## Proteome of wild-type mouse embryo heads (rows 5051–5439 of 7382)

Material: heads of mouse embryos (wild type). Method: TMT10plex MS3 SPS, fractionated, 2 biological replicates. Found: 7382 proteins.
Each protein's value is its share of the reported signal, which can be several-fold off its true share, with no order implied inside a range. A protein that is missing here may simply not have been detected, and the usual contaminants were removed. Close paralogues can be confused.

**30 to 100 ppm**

| symbol | accession | name |
| --- | --- | --- |
| Abhd12 | Q99LR1 | Lysophosphatidylserine lipase ABHD12 |
| Abi2 | P62484 | Abl interactor 2 |
| Abt1 | Q9QYL7 | Activator of basal transcription 1 |
| Actr6 | Q9D864 | Actin-related protein 6 |
| Aif1l | Q9EQX4 | Allograft inflammatory factor 1-like |
| Akt1s1 | Q9D1F4 | Proline-rich AKT1 substrate 1 |
| Alkbh5 | Q3TSG4 | RNA demethylase ALKBH5 |
| Amacr | O09174 | Alpha-methylacyl-CoA racemase |
| Amot | Q8VHG2 | Angiomotin |
| Ampd3 | O08739 | AMP deaminase 3 |
| Antxr2 | Q6DFX2 | Anthrax toxin receptor 2 |
| Apom | Q9Z1R3 | Apolipoprotein M |
| Arl6ip4 | Q9JM93 | ADP-ribosylation factor-like protein 6-interacting protein 4 |
| Atcay | Q8BHE3 | Caytaxin |
| Atl2 | Q6PA06 | Atlastin-2 |
| Bmpr2 | O35607 | Bone morphogenetic protein receptor type-2 |
| Bola1 | Q9D8S9 | BolA-like protein 1 |
| Caap1 | Q8VDY9 | Caspase activity and apoptosis inhibitor 1 |
| Ccdc8 | D3YZV8 | Coiled-coil domain-containing protein 8 homolog |
| Ccnd3 | P30282 | G1/S-specific cyclin-D3 |
| Ccs | Q9WU84 | Copper chaperone for superoxide dismutase |
| Cdk2ap1 | O35207 | Cyclin-dependent kinase 2-associated protein 1 |
| Cenpu | Q8C4M7 | Centromere protein U |
| Chd6 | A3KFM7 | Chromodomain-helicase-DNA-binding protein 6 |
| Clcn6 | O35454 | H(+)/Cl(-) exchange transporter 6 |
| Commd6 | Q3V4B5 | COMM domain-containing protein 6 |
| Cox6a1 | P43024 | Cytochrome c oxidase subunit 6A1, mitochondrial |
| Cuedc1 | Q8R3V6 | CUE domain-containing protein 1 |
| Cwc25 | Q9DBF7 | Pre-mRNA-splicing factor CWC25 homolog |
| Dcaf5 | Q80T85 | DDB1- and CUL4-associated factor 5 |
| Dck | P43346 | Deoxycytidine kinase |
| Dcp2 | Q9CYC6 | m7GpppN-mRNA hydrolase |
| Ddx11 | Q6AXC6 | ATP-dependent DNA helicase DDX11 |
| Dhodh | O35435 | Dihydroorotate dehydrogenase (quinone), mitochondrial |
| Dhx40 | Q6PE54 | Probable ATP-dependent RNA helicase DHX40 |
| Dixdc1 | Q80Y83 | Dixin |
| Dnajb12 | Q9QYI4 | DnaJ homolog subfamily B member 12 |
| Dph6 | Q9CQ28 | Diphthine--ammonia ligase |
| Dsn1 | Q9CYC5 | Kinetochore-associated protein DSN1 homolog |
| Dusp23 | Q6NT99 | Dual specificity protein phosphatase 23 |
| Dym | Q8CHY3 | Dymeclin |
| Emb | P21995 | Embigin |
| Entpd5 | Q9WUZ9 | Ectonucleoside triphosphate diphosphohydrolase 5 |
| Evi5 | P97366 | Ecotropic viral integration site 5 protein |
| Exosc6 | Q8BTW3 | Exosome complex component MTR3 |
| Exosc8 | Q9D753 | Exosome complex component RRP43 |
| Fabp3 | P11404 | Fatty acid-binding protein, heart |
| Fahd2a | Q3TC72 | Oxaloacetate tautomerase Fahd2a, mitochondrial |
| Fam120b | Q6RI63 | Constitutive coactivator of peroxisome proliferator-activated receptor gamma |
| Fbxo28 | Q8BIG4 | F-box only protein 28 |
| Fbxo3 | Q9DC63 | F-box only protein 3 |
| Flad1 | Q8R123 | FAD synthase |
| Fut8 | Q9WTS2 | Alpha-(1,6)-fucosyltransferase |
| Gpc6 | Q9R087 | Glypican-6 |
| Gps2 | Q921N8 | G protein pathway suppressor 2 |
| Gstt3 | Q99L20 | Glutathione S-transferase theta-3 |
| Gtf2a1 | Q99PM3 | Transcription initiation factor IIA subunit 1 |
| Gtf2h1 | Q9DBA9 | General transcription factor IIH subunit 1 |
| Hid1 | Q8R1F6 | Protein HID1 |
| Itpk1 | Q8BYN3 | Inositol-tetrakisphosphate 1-kinase |
| Kansl3 | A2RSY1 | KAT8 regulatory NSL complex subunit 3 |
| Kctd5 | Q8VC57 | BTB/POZ domain-containing protein KCTD5 |
| Kdm1b | Q8CIG3 | Lysine-specific histone demethylase 1B |
| Kdm4b | Q91VY5 | Lysine-specific demethylase 4B |
| Kiaa1549 | Q68FD9 | UPF0606 protein KIAA1549 |
| Klhl22 | Q99JN2 | Kelch-like protein 22 |
| Kras | P32883 | GTPase KRas |
| Lama5 | Q61001 | Laminin subunit alpha-5 |
| Lbh | Q9CX60 | Protein LBH |
| Lrba | Q9ESE1 | Lipopolysaccharide-responsive and beige-like anchor protein |
| Lrrc49 | Q91YK0 | Leucine-rich repeat-containing protein 49 |
| Ly75 | Q60767 | Lymphocyte antigen 75 |
| Lztr1 | Q9CQ33 | Leucine-zipper-like transcriptional regulator 1 |
| Map2k7 | Q8CE90 | Dual specificity mitogen-activated protein kinase kinase 7 |
| Mbnl3 | Q8R003 | Muscleblind-like protein 3 |
| Med13 | Q5SWW4 | Mediator of RNA polymerase II transcription subunit 13 |
| Med7 | Q9CZB6 | Mediator of RNA polymerase II transcription subunit 7 |
| Mfap4 | Q9D1H9 | Microfibril-associated glycoprotein 4 |
| Mfn2 | Q80U63 | Mitofusin-2 |
| Mob2 | Q8VI63 | MOB kinase activator 2 |
| Mrpl18 | Q9CQL5 | Large ribosomal subunit protein uL18m |
| Mrpl21 | Q9D1N9 | Large ribosomal subunit protein bL21m |
| Mrpl51 | Q9CPY1 | Large ribosomal subunit protein mL51 |
| Mtatp8 | P03930 | ATP synthase F(0) complex subunit 8 |
| Ncald | Q91X97 | Neurocalcin-delta |
| Ncam2 | O35136 | Neural cell adhesion molecule 2 |
| Ndufb1 | P0DN34 | NADH dehydrogenase [ubiquinone] 1 beta subcomplex subunit 1 |
| Nfib | P97863 | Nuclear factor 1 B-type |
| Nfu1 | Q9QZ23 | NFU1 iron-sulfur cluster scaffold homolog, mitochondrial |
| Nsmce1 | Q9D720 | Non-structural maintenance of chromosomes element 1 homolog |
| Nt5dc1 | Q8C5P5 | 5'-nucleotidase domain-containing protein 1 |
| Nucks1 | Q80XU3 | Nuclear ubiquitous casein and cyclin-dependent kinase substrate 1 |
| Nusap1 | Q9ERH4 | Nucleolar and spindle-associated protein 1 |
| Pdxk | Q8K183 | Pyridoxal kinase |
| Phf23 | Q8BSN5 | PHD finger protein 23 |
| Pik3r2 | O08908 | Phosphatidylinositol 3-kinase regulatory subunit beta |
| Pitx1 | P70314 | Pituitary homeobox 1 |
| Plcxd3 | Q8BLJ3 | PI-PLC X domain-containing protein 3 |
| Pole3 | Q9JKP7 | DNA polymerase epsilon subunit 3 |
| Polr2l | P62876 | DNA-directed RNA polymerases I, II, and III subunit RPABC5 |
| Polr3f | Q921X6 | DNA-directed RNA polymerase III subunit RPC6 |
| Pou2f1 | P25425 | POU domain, class 2, transcription factor 1 |
| Ppcs | Q8VDG5 | Phosphopantothenate--cysteine ligase |
| Ppp1r1a | Q9ERT9 | Protein phosphatase 1 regulatory subunit 1A |
| Proser1 | Q5PRE5 | Proline and serine-rich protein 1 |
| Prrx1 | P63013 | Paired mesoderm homeobox protein 1 |
| Ptcd2 | Q8R3K3 | Pentatricopeptide repeat-containing protein 2, mitochondrial |
| Ptp4a1 | Q63739 | Protein tyrosine phosphatase type IVA 1 |
| Ptrhd1 | D3Z4S3 | Putative peptidyl-tRNA hydrolase PTRHD1 |
| Pygl | Q9ET01 | Glycogen phosphorylase, liver form |
| Q9CRW3 | Q9CRW3 | UPF0538 protein C2orf76 homolog |
| Rab8a | P55258 | Ras-related protein Rab-8A |
| Rarg | P18911 | Retinoic acid receptor gamma |
| Rasa2 | P58069 | Ras GTPase-activating protein 2 |
| Rbm18 | Q9CR83 | Probable RNA-binding protein 18 |
| Rc3h1 | Q4VGL6 | Roquin-1 |
| Rev1 | Q920Q2 | DNA repair protein REV1 |
| Rexo2 | Q9D8S4 | Oligoribonuclease, mitochondrial |
| Ric8b | Q80XE1 | Chaperone Ric-8B |
| Rmc1 | Q8VC42 | Regulator of MON1-CCZ1 complex |
| Rp2 | Q9EPK2 | Protein XRP2 |
| Rpl7l1 | Q9D8M4 | Large ribosomal subunit protein uL30-like 1 |
| Scrn3 | Q3TMH2 | Secernin-3 |
| Slc22a23 | Q3UHH2 | Solute carrier family 22 member 23 |
| Slc4a7 | Q8BTY2 | Sodium bicarbonate cotransporter 3 |
| Smad1 | P70340 | Mothers against decapentaplegic homolog 1 |
| Stk16 | O88697 | Serine/threonine-protein kinase 16 |
| Stk24 | Q99KH8 | Serine/threonine-protein kinase 24 |
| Tasor2 | Q5DTT3 | Protein TASOR 2 |
| Tead2 | P48301 | Transcriptional enhancer factor TEF-4 |
| Thap12 | Q9CUX1 | 52 kDa repressor of the inhibitor of the protein kinase |
| Thtpa | Q8JZL3 | Thiamine-triphosphatase |
| Tipin | Q91WA1 | TIMELESS-interacting protein |
| Tmem259 | Q8CIV2 | Membralin |
| Trim27 | Q62158 | Zinc finger protein RFP |
| Trub1 | Q8C0D0 | Pseudouridylate synthase TRUB1 |
| Tstd3 | Q9D0B5 | Thiosulfate sulfurtransferase/rhodanese-like domain-containing protein 3 |
| Txnrd3 | Q99MD6 | Thioredoxin reductase 3 |
| Uap1l1 | Q3TW96 | UDP-N-acetylhexosamine pyrophosphorylase-like protein 1 |
| Ube2b | P63147 | Ubiquitin-conjugating enzyme E2 B |
| Ube2j2 | Q6P073 | Ubiquitin-conjugating enzyme E2 J2 |
| Unc119 | Q9Z2R6 | Protein unc-119 homolog A |
| Urm1 | Q9D2P4 | Ubiquitin-related modifier 1 |
| Usf2 | Q64705 | Upstream stimulatory factor 2 |
| Usp38 | Q8BW70 | Ubiquitin carboxyl-terminal hydrolase 38 |
| Wdr13 | Q91V09 | WD repeat-containing protein 13 |
| Xpr1 | Q9Z0U0 | Solute carrier family 53 member 1 |
| Zfand5 | O88878 | AN1-type zinc finger protein 5 |
| Znf574 | Q8BY46 | Zinc finger protein 574 |
| Znfx1 | Q8R151 | NFX1-type zinc finger-containing protein 1 |

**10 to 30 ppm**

| gene name | accession | description |
| --- | --- | --- |
| Abcb10 | Q9JI39 | ATP-binding cassette sub-family B member 10, mitochondrial |
| Abhd10 | Q6PE15 | Palmitoyl-protein thioesterase ABHD10, mitochondrial |
| Ablim1 | Q8K4G5 | Actin-binding LIM protein 1 |
| Acad11 | Q80XL6 | Acyl-CoA dehydrogenase family member 11 |
| Adgrf5 | G5E8Q8 | Adhesion G protein-coupled receptor F5 |
| Agfg1 | Q8K2K6 | Arf-GAP domain and FG repeat-containing protein 1 |
| Ak6 | Q8VCP8 | Adenylate kinase isoenzyme 6 |
| Aldh1a7 | O35945 | Aldehyde dehydrogenase, cytosolic 1 |
| Alms1 | Q8K4E0 | Centrosome-associated protein ALMS1 |
| Alx4 | O35137 | Homeobox protein aristaless-like 4 |
| Anapc11 | Q9CPX9 | Anaphase-promoting complex subunit 11 |
| Anapc16 | Q9CPV2 | Anaphase-promoting complex subunit 16 |
| Ankrd46 | Q8BTZ5 | Ankyrin repeat domain-containing protein 46 |
| Appbp2 | Q9DAX9 | Amyloid protein-binding protein 2 |
| Arhgap32 | Q811P8 | Rho GTPase-activating protein 32 |
| Asb4 | Q9WV71 | Ankyrin repeat and SOCS box protein 4 |
| Asic1 | Q6NXK8 | Acid-sensing ion channel 1 |
| Atf6b | O35451 | Cyclic AMP-dependent transcription factor ATF-6 beta |
| Atg2a | Q6P4T0 | Autophagy-related protein 2 homolog A |
| Atp2a1 | Q8R429 | Sarcoplasmic/endoplasmic reticulum calcium ATPase 1 |
| Atp5f1e | P56382 | ATP synthase F(1) complex subunit epsilon, mitochondrial |
| Atp6v0a2 | P15920 | V-type proton ATPase 116 kDa subunit a 2 |
| Atxn7l3b | Q3UD01 | Ataxin-7-like protein 3B |
| Bbs1 | Q3V3N7 | BBSome complex member BBS1 |
| Bicd1 | Q8BR07 | Protein bicaudal D homolog 1 |
| Blm | O88700 | RecQ-like DNA helicase BLM |
| Brd9 | Q3UQU0 | Bromodomain-containing protein 9 |
| Bud13 | Q8R149 | BUD13 homolog |
| C2cd2l | Q80X80 | Phospholipid transfer protein C2CD2L |
| Cacna2d3 | Q9Z1L5 | Voltage-dependent calcium channel subunit alpha-2/delta-3 |
| Cacnb1 | Q8R3Z5 | Voltage-dependent L-type calcium channel subunit beta-1 |
| Capn5 | O08688 | Calpain-5 |
| Casp7 | P97864 | Caspase-7 |
| Ccdc117 | Q6PB51 | Coiled-coil domain-containing protein 117 |
| Ccdc177 | Q3UHB8 | Coiled-coil domain-containing protein 177 |
| Ccdc9 | Q8VC31 | Coiled-coil domain-containing protein 9 |
| Ccnt2 | Q7TQK0 | Cyclin-T2 |
| Cdh6 | P97326 | Cadherin-6 |
| Cenpc | P49452 | Centromere protein C |
| Cenph | Q9QYM8 | Centromere protein H |
| Cep170b | Q80U49 | Centrosomal protein of 170 kDa protein B |
| Cers5 | Q9D6K9 | Ceramide synthase 5 |
| Chd1l | Q9CXF7 | Chromodomain-helicase-DNA-binding protein 1-like |
| Chga | P26339 | Chromogranin-A |
| Commd2 | Q8BXC6 | COMM domain-containing protein 2 |
| Commd7 | Q8BG94 | COMM domain-containing protein 7 |
| Coq6 | Q8R1S0 | Ubiquinone biosynthesis monooxygenase COQ6, mitochondrial |
| Crcp | O35427 | DNA-directed RNA polymerase III subunit RPC9 |
| Creb1 | Q01147 | Cyclic AMP-responsive element-binding protein 1 |
| Crppa | Q5RJG7 | D-ribitol-5-phosphate cytidylyltransferase |
| Cthrc1 | Q9D1D6 | Collagen triple helix repeat-containing protein 1 |
| Ctsf | Q9R013 | Cathepsin F |
| Ctu1 | Q99J10 | Cytoplasmic tRNA 2-thiolation protein 1 |
| Cwf19l2 | Q8BG79 | CWF19-like protein 2 |
| Cyld | Q80TQ2 | Ubiquitin carboxyl-terminal hydrolase CYLD |
| Dad1 | P61804 | Dolichyl-diphosphooligosaccharide--protein glycosyltransferase subunit DAD1 |
| Dcp1b | Q3U564 | mRNA-decapping enzyme 1B |
| Dcun1d5 | Q9CXV9 | DCN1-like protein 5 |
| Dguok | Q9QX60 | Deoxyguanosine kinase, mitochondrial |
| Dhdh | Q9DBB8 | Trans-1,2-dihydrobenzene-1,2-diol dehydrogenase |
| Diablo | Q9JIQ3 | Diablo IAP-binding mitochondrial protein |
| Dlgap5 | Q8K4R9 | Disks large-associated protein 5 |
| Dnajc16 | Q80TN4 | DnaJ homolog subfamily C member 16 |
| Dph7 | Q9CYU6 | Diphthine methyltransferase |
| Dtd1 | Q9DD18 | D-aminoacyl-tRNA deacylase 1 |
| Eln | P54320 | Elastin |
| Emilin2 | Q8K482 | EMILIN-2 |
| Epb42 | P49222 | Protein 4.2 |
| Erf | P70459 | ETS domain-containing transcription factor ERF |
| Ero1b | Q8R2E9 | ERO1-like protein beta |
| Espl1 | P60330 | Separin |
| Esrp1 | Q3US41 | Epithelial splicing regulatory protein 1 |
| Eya4 | Q9Z191 | Protein phosphatase EYA4 |
| Farp2 | Q91VS8 | FERM, ARHGEF and pleckstrin domain-containing protein 2 |
| Fez2 | Q6TYB5 | Fasciculation and elongation protein zeta-2 |
| Fig4 | Q91WF7 | Polyphosphoinositide phosphatase |
| Foxp2 | P58463 | Forkhead box protein P2 |
| Fsaf1 | Q8CIL4 | 40S small subunit processome assembly factor 1 |
| Gabarapl2 | P60521 | Gamma-aminobutyric acid receptor-associated protein-like 2 |
| Gadd45gip1 | Q9CR59 | Large ribosomal subunit protein mL64 |
| Ghdc | Q99J23 | GH3 domain-containing protein |
| Gmppb | Q8BTZ7 | Mannose-1-phosphate guanylyltransferase catalytic subunit beta |
| Gnpda2 | Q9CRC9 | Glucosamine-6-phosphate deaminase 2 |
| Golt1b | Q9CR60 | Vesicle transport protein GOT1B |
| Gpatch1 | Q9DBM1 | G patch domain-containing protein 1 |
| Gpatch11 | Q3UFS4 | G patch domain-containing protein 11 |
| Gtf2ird1 | Q9JI57 | General transcription factor II-I repeat domain-containing protein 1 |
| Haghl | Q9DB32 | Hydroxyacylglutathione hydrolase-like protein |
| Haus8 | Q99L00 | HAUS augmin-like complex subunit 8 |
| Hexd | Q3U4H6 | Hexosaminidase D |
| Hikeshi | Q9DD02 | Protein Hikeshi |
| Hmbox1 | Q8BJA3 | Homeobox-containing protein 1 |
| Homer1 | Q9Z2Y3 | Homer protein homolog 1 |
| Igf2 | P09535 | Insulin-like growth factor 2 |
| Islr | Q6GU68 | Immunoglobulin superfamily containing leucine-rich repeat protein |
| Itga1 | Q3V3R4 | Integrin alpha-1 |
| Itga9 | B8JK39 | Integrin alpha-9 |
| Itpr3 | P70227 | Inositol 1,4,5-trisphosphate-gated calcium channel ITPR3 |
| Kct2 | Q8K201 | Keratinocyte-associated transmembrane protein 2 |
| Kif20b | Q80WE4 | Kinesin-like protein KIF20B |
| Klhl41 | A2AUC9 | Kelch-like protein 41 |
| Kmt2a | P55200 | Histone-lysine N-methyltransferase 2A |
| Krit1 | Q6S5J6 | Krev interaction trapped protein 1 |
| Kti12 | Q9D1R2 | Protein KTI12 homolog |
| Kyat3 | Q71RI9 | Kynurenine--oxoglutarate transaminase 3 |
| L2hgdh | Q91YP0 | L-2-hydroxyglutarate dehydrogenase, mitochondrial |
| Limd2 | Q8BGB5 | LIM domain-containing protein 2 |
| Lin37 | Q9D8N6 | Protein lin-37 homolog |
| Lsm1 | Q8VC85 | U6 snRNA-associated Sm-like protein LSm1 |
| Lsp1 | P19973 | Lymphocyte-specific protein 1 |
| Lyplal1 | Q3UFF7 | Lysophospholipase-like protein 1 |
| Lyrm4 | Q8K215 | LYR motif-containing protein 4 |
| Max | P28574 | Protein max |
| Mboat2 | Q8R3I2 | Membrane-bound glycerophospholipid O-acyltransferase 2 |
| Mea1 | Q64327 | Male-enhanced antigen 1 |
| Med13l | Q6JPI3 | Mediator of RNA polymerase II transcription subunit 13-like |
| Med29 | Q9DB91 | Mediator of RNA polymerase II transcription subunit 29 |
| Megf10 | Q6DIB5 | Multiple epidermal growth factor-like domains protein 10 |
| Mettl18 | Q9CZ09 | Histidine protein methyltransferase 1 homolog |
| Mfge8 | P21956 | Lactadherin |
| Micall2 | Q3TN34 | MICAL-like protein 2 |
| Mif | P34884 | Macrophage migration inhibitory factor |
| Mn1 | D3YWE6 | Transcriptional activator MN1 |
| Mob3a | Q8BSU7 | MOB kinase activator 3A |
| Moxd1 | Q9CXI3 | DBH-like monooxygenase protein 1 |
| Mrpl16 | Q99N93 | Large ribosomal subunit protein uL16m |
| Mrps10 | Q80ZK0 | Small ribosomal subunit protein uS10m |
| Mrps18a | Q99N85 | Large ribosomal subunit protein mL66 |
| Msantd3 | Q9CR78 | Myb/SANT-like DNA-binding domain-containing protein 3 |
| Msh3 | P13705 | DNA mismatch repair protein Msh3 |
| Mxra7 | Q9CZH7 | Matrix-remodeling-associated protein 7 |
| N4bp2l2 | Q8JZS6 | NEDD4-binding protein 2-like 2 |
| Ndrg4 | Q8BTG7 | Protein NDRG4 |
| Ndufb4 | Q9CQC7 | NADH dehydrogenase [ubiquinone] 1 beta subcomplex subunit 4 |
| Ngdn | Q9DB96 | Neuroguidin |
| Ngfr | Q9Z0W1 | Tumor necrosis factor receptor superfamily member 16 |
| Npc1 | O35604 | NPC intracellular cholesterol transporter 1 |
| Npm3 | Q9CPP0 | Nucleoplasmin-3 |
| Nr2f1 | Q60632 | COUP transcription factor 1 |
| Nrxn1 | Q9CS84 | Neurexin-1 |
| Nudt4 | Q8R2U6 | Diphosphoinositol polyphosphate phosphohydrolase 2 |
| Nuf2 | Q99P69 | Kinetochore protein Nuf2 |
| Nup42 | Q8CIC2 | Nucleoporin NUP42 |
| Nup43 | P59235 | Nucleoporin Nup43 |
| Nxt1 | Q9QZV9 | NTF2-related export protein 1 |
| Osbpl6 | Q8BXR9 | Oxysterol-binding protein-related protein 6 |
| Ovca2 | Q9D7E3 | Esterase OVCA2 |
| P01756 | P01756 | Ig heavy chain V region MOPC 104E |
| P33monox | Q9DBN4 | Putative monooxygenase p33MONOX |
| Paip2 | Q9D6V8 | Polyadenylate-binding protein-interacting protein 2 |
| Palmd | Q9JHU2 | Palmdelphin |
| Pcmtd2 | Q8BHD8 | Protein-L-isoaspartate O-methyltransferase domain-containing protein 2 |
| Pex11b | Q9Z210 | Peroxisomal membrane protein 11B |
| Pgam2 | O70250 | Phosphoglycerate mutase 2 |
| Phyh | O35386 | Phytanoyl-CoA dioxygenase, peroxisomal |
| Pih1d1 | Q9CQJ2 | PIH1 domain-containing protein 1 |
| Pip5k1c | O70161 | Phosphatidylinositol 4-phosphate 5-kinase type-1 gamma |
| Pla2g4a | P47713 | Cytosolic phospholipase A2 |
| Plcg2 | Q8CIH5 | 1-phosphatidylinositol 4,5-bisphosphate phosphodiesterase gamma-2 |
| Plch1 | Q4KWH5 | 1-phosphatidylinositol 4,5-bisphosphate phosphodiesterase eta-1 |
| Plekha6 | Q7TQG1 | Pleckstrin homology domain-containing family A member 6 |
| Plekhg2 | Q6KAU7 | Pleckstrin homology domain-containing family G member 2 |
| Plekhm2 | Q80TQ5 | Pleckstrin homology domain-containing family M member 2 |
| Plpp3 | Q99JY8 | Phospholipid phosphatase 3 |
| Podxl2 | Q8CAE9 | Podocalyxin-like protein 2 |
| Ppan | Q91YU8 | Suppressor of SWI4 1 homolog |
| Ppp1r13b | Q62415 | Apoptosis-stimulating of p53 protein 1 |
| Ppp2r5a | Q6PD03 | Serine/threonine-protein phosphatase 2A 56 kDa regulatory subunit alpha isoform |
| Prkcb | P68404 | Protein kinase C beta type |
| Prkd1 | Q62101 | Serine/threonine-protein kinase D1 |
| Prkx | Q922R0 | cAMP-dependent protein kinase catalytic subunit PRKX |
| Psmg4 | P0C7N9 | Proteasome assembly chaperone 4 |
| Ptcd1 | Q8C2E4 | Pentatricopeptide repeat-containing protein 1, mitochondrial |
| Ptprg | Q05909 | Receptor-type tyrosine-protein phosphatase gamma |
| Rbfox2 | Q8BP71 | RNA binding protein fox-1 homolog 2 |
| Reep5 | Q60870 | Receptor expression-enhancing protein 5 |
| Ric1 | Q69ZJ7 | Guanine nucleotide exchange factor subunit RIC1 |
| Rpia | P47968 | Ribose-5-phosphate isomerase |
| S100a6 | P14069 | Protein S100-A6 |
| Sap30 | O88574 | Histone deacetylase complex subunit SAP30 |
| Scoc | Q78YZ6 | Short coiled-coil protein |
| Scube3 | Q66PY1 | Signal peptide, CUB and EGF-like domain-containing protein 3 |
| Sec31b | Q3TZ89 | Protein transport protein Sec31B |
| Serping1 | P97290 | Plasma protease C1 inhibitor |
| Sesn3 | Q9CYP7 | Sestrin-3 |
| Slc25a25 | A2ASZ8 | Mitochondrial adenyl nucleotide antiporter SLC25A25 |
| Slc29a1 | Q9JIM1 | Equilibrative nucleoside transporter 1 |
| Slc38a2 | Q8CFE6 | Sodium-coupled neutral amino acid symporter 2 |
| Slc44a1 | Q6X893 | Choline transporter-like protein 1 |
| Slc7a1 | Q09143 | High affinity cationic amino acid transporter 1 |
| Slit1 | Q80TR4 | Slit homolog 1 protein |
| Smad5 | P97454 | Mothers against decapentaplegic homolog 5 |
| Smg7 | Q5RJH6 | Nonsense-mediated mRNA decay factor SMG7 |
| Smug1 | Q6P5C5 | Single-strand selective monofunctional uracil DNA glycosylase |
| Snx15 | Q91WE1 | Sorting nexin-15 |
| Snx29 | Q9D3S3 | Sorting nexin-29 |
| Snx8 | Q8CFD4 | Sorting nexin-8 |
| Soat1 | Q61263 | Sterol O-acyltransferase 1 |
| Spag5 | Q7TME2 | Sperm-associated antigen 5 |
| Stfa1 | P35175 | Stefin-1 |
| Stim2 | P83093 | Stromal interaction molecule 2 |
| Stk25 | Q9Z2W1 | Serine/threonine-protein kinase 25 |
| Stmn3 | O70166 | Stathmin-3 |
| Stxbp6 | Q8R3T5 | Syntaxin-binding protein 6 |
| Sulf2 | Q8CFG0 | Extracellular sulfatase Sulf-2 |
| Svbp | Q99LQ4 | Small vasohibin-binding protein |
| Tanc2 | A2A690 | Protein TANC2 |
| Tapt1 | Q4VBD2 | Transmembrane anterior posterior transformation protein 1 |
| Tbc1d4 | Q8BYJ6 | TBC1 domain family member 4 |
| Tceal3 | Q8R0A5 | Transcription elongation factor A protein-like 3 |
| Tcp11l2 | Q8K1H7 | T-complex protein 11-like protein 2 |
| Tent2 | Q91YI6 | Poly(A) RNA polymerase GLD2 |
| Tfdp1 | Q08639 | Transcription factor Dp-1 |
| Thnsl1 | Q8BH55 | Threonine synthase-like 1 |
| Tmem131l | Q3U3D7 | Transmembrane protein 131-like |
| Tonsl | Q6NZL6 | Tonsoku-like protein |
| Tor1b | Q9ER41 | Torsin-1B |
| Tprkb | Q8QZZ7 | EKC/KEOPS complex subunit Tprkb |
| Trappc13 | Q3TIR1 | Trafficking protein particle complex subunit 13 |
| Trappc2l | Q9JME7 | Trafficking protein particle complex subunit 2-like protein |
| Tubgcp6 | G5E8P0 | Gamma-tubulin complex component 6 |
| Txndc15 | Q6P6J9 | Thioredoxin domain-containing protein 15 |
| Txnl4b | Q8BUH1 | Thioredoxin-like protein 4B |
| Ubtd2 | Q6PGH0 | Ubiquitin domain-containing protein 2 |
| Ubxn2b | Q0KL01 | UBX domain-containing protein 2B |
| Vma22 | Q8VE99 | Vacuolar ATPase assembly protein VMA22 |
| Vps26c | O35075 | Vacuolar protein sorting-associated protein 26C |
| Wdr81 | Q5ND34 | WD repeat-containing protein 81 |
| Wnk3 | Q80XP9 | Serine/threonine-protein kinase WNK3 |
| Wwox | Q91WL8 | WW domain-containing oxidoreductase |
| Xiap | Q60989 | E3 ubiquitin-protein ligase XIAP |
| Zbed3 | Q9D0L1 | Zinc finger BED domain-containing protein 3 |
| Zdhhc20 | Q5Y5T1 | Palmitoyltransferase ZDHHC20 |
| Zdhhc3 | Q8R173 | Palmitoyltransferase ZDHHC3 |
| Zfta | Q4VA45 | Zinc finger translocation-associated protein |
| Zkscan1 | Q8BGS3 | Zinc finger protein with KRAB and SCAN domains 1 |
| Znf518b | B2RRE4 | Zinc finger protein 518B |
| Znf608 | Q56A10 | Zinc finger protein 608 |
| Znf706 | Q9D115 | Zinc finger protein 706 |